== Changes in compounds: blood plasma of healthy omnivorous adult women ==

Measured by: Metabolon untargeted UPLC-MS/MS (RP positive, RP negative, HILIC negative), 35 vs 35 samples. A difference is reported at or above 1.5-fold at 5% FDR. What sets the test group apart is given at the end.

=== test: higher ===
- S-Allylcysteine	10-fold
- Alliin	10-fold
- N-Acetyl-S-allylcysteine	8.5-fold
- 4-Ethylphenyl sulfate	7.8-fold
- N-Acetylalliin	7-fold
- Thymol sulfate	3.6-fold
- 2-Acetamidophenol sulfate	3.6-fold
- 2-Aminophenol sulfate	3-fold
- N-Methyltaurine	2.5-fold
- 4-Vinylphenol sulfate	2.4-fold
- Hydroquinone sulfate	2.3-fold
- Stachydrine	2.1-fold
- Trigonelline	2-fold
- N-delta-Acetylornithine	1.8-fold
- Pipecolic acid	1.6-fold
- Palmitoleic acid	1.6-fold
- N-Oleoyltaurine	1.6-fold
- S-Methylcysteine	1.6-fold
- Acisoga	1.6-fold
- 2-Oxoarginine (tentative)	1.5-fold

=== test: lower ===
- Theobromine	29-fold
- 3-Methylhistidine	14-fold
- 5-Acetylamino-6-amino-3-methyluracil	11-fold
- 3-Methylxanthine	10-fold
- 1,7-Dimethyluric acid	10-fold
- Theophylline	9.6-fold
- 1-Methyl-5-imidazoleacetic acid	9.2-fold
- 7-Methylxanthine	7.9-fold
- 1-Methylxanthine	7.8-fold
- 5-Acetylamino-6-formylamino-3-methyluracil	6.3-fold
- Paraxanthine	4.9-fold
- Caffeine	4.5-fold
- Quinic acid	3.7-fold
- 1-Methyluric acid	3.5-fold
- 2,3-Dihydroxyisovaleric acid	2.6-fold
- 3-Methylcatechol sulfate	2.5-fold
- 4-Allylphenol sulfate	2.1-fold
- 4-Methylcatechol sulfate	2.1-fold
- 3-Hydroxypyridine sulfate	2-fold
- PE P-16:0/18:2 (tentative)	1.9-fold
- Docosanedioic acid	1.9-fold
- Tyramine O-sulfate	1.9-fold
- Xanthurenic acid	1.9-fold
- PE P-16:0/20:4 (tentative)	1.8-fold
- Indole-3-carboxylic acid	1.8-fold
- PC 14:0/16:0	1.8-fold
- PE P-18:0/20:4 (tentative)	1.7-fold
- PE P-18:0/18:2 (tentative)	1.5-fold
- PE P-18:0/18:1	1.5-fold

What differed: 4-day vegetarian diet vs habitual omnivorous diet. Healthy omnivorous women had fasting plasma sampled while on their habitual diet and again after four days of supplied vegetarian menus. The menus removed all meat, fish, poultry, eggs and dairy. Samples were taken in the early morning after a 10-hour fast, and each woman served as her own comparison.

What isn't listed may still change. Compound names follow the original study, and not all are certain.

Garlic- and onion-derived sulfur compounds rose most, including alliin, S-allylcysteine and their N-acetyl forms. 3-Methylhistidine, a marker of meat intake, fell about 14-fold. Caffeine, theobromine and their methylxanthine metabolites fell steeply. This suggests the supplied menus held less coffee, tea or chocolate, so these drops may reflect the menus rather than the removal of animal foods.